Title: Negative-mode LC-MS metabolite profile of date palm (Phoenix dactylifera) fruit from many varieties

Whole mature date fruits, peel and flesh together, were sampled from over a hundred varieties from 14 countries. These fruits differed in origin and in post-harvest handling, from dried market dates to freshly harvested ones. Extracts were analysed by reversed-phase liquid chromatography–tandem mass spectrometry in negative ion mode, which suits acidic compounds such as free fatty acids, organic acids and phenolic acids.

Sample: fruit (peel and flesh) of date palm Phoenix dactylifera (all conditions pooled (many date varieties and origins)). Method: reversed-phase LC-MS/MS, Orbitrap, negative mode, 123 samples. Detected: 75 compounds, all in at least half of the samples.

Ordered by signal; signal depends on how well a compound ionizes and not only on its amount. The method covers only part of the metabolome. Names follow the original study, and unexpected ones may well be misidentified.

Linoleic acid
Palmitic acid
Oleic acid
Citric acid
Pyroglutamic acid
Stearic acid — seen in 71 of 123
FA 18:3
13-HODE or 9-HODE
FA 17:0
Palmitoleic acid
Uridine
FA 20:1
MG 18:2
12,13-DiHOME
Ferulic acid
FA 17:1
LPA 16:0
Palmitoyl ethanolamide
MG 18:1 — seen in 122 of 123
2-Isopropylmalic acid
2-Hydroxypalmitic acid — seen in 121 of 123
Oleoyl ethanolamide
LPI 16:0 (tentative) — seen in 122 of 123
FA 19:1
2-Hydroxystearic acid — seen in 120 of 123
FA 20:2
Sinapic acid — seen in 122 of 123
4-Hydroxycinnamic acid
2-Methylcitric acid
Pseudouridine
N-Acetylphenylalanine
9,10-DiHOME — seen in 62 of 123
Vanillin — seen in 120 of 123
MG 16:0 — seen in 71 of 123
Inosine — seen in 121 of 123
Chrysoeriol
Abscisic acid — seen in 122 of 123
Orotic acid — seen in 113 of 123
Histidine — seen in 85 of 123
2-Hydroxy-3-methylvaleric acid
2-Hydroxyisocaproic acid
2-Hydroxyisovaleric acid
LPE 16:0 — seen in 115 of 123
Pinoresinol — seen in 120 of 123
N-Acetyltyrosine — seen in 121 of 123
3-(4-Hydroxyphenyl)lactic acid — seen in 120 of 123
Phenyllactic acid
Kaempferol 3-glucoside — seen in 110 of 123
FA 20:3 — seen in 121 of 123
Hypoxanthine — seen in 117 of 123
Vanillic acid
Cinnamic acid — seen in 111 of 123
LPI 18:0 — seen in 113 of 123
3-Hydroxyisovaleric acid — seen in 121 of 123
FA 8:0 — seen in 62 of 123
Syringic acid — seen in 122 of 123
Isovaleric acid — seen in 111 of 123
4-Pyridoxic acid — seen in 107 of 123
LPG 16:0 (tentative) — seen in 70 of 123
MG 18:3 — seen in 71 of 123
LPI 18:2 (tentative) — seen in 70 of 123
FA 6:0 — seen in 62 of 123
3-Hydroxydecanoic acid
N-Acetylmethionine — seen in 115 of 123
5-Methyluridine — seen in 120 of 123
3-Hydroxyoctanoic acid — seen in 121 of 123
N-Acetyltaurine — seen in 71 of 123
8-Hydroxyoctanoic acid — seen in 117 of 123
Pyroglutamylvaline — seen in 118 of 123
LPI 18:1 (tentative) — seen in 65 of 123
Dihydroferulic acid — seen in 116 of 123
4-Methyl-2-oxopentanoic acid — seen in 111 of 123
Secoisolariciresinol — seen in 65 of 123
Luteolin — seen in 68 of 123
3-Methyl-2-oxopentanoic acid — seen in 99 of 123

Free fatty acids dominate the signal, led by linoleic, palmitic and oleic acid. Citric acid is the leading organic acid. Lower down are oxidized linoleate products such as HODE and DiHOME, and phenylpropanoids including ferulic, sinapic and vanillic acid. The plant hormone abscisic acid is also detected.